Title: Felis catus SLK – non-specific serine/threonine protein kinase [A0ABI7VZE5]

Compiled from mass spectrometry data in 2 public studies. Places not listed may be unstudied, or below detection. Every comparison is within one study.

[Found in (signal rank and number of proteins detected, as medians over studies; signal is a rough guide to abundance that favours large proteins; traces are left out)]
skeletal muscle [#890 of 2100 (1 study)]
renal cortex [#1400 of 2600 (1 study)]
renal medulla [#1500 of 2400 (1 study)]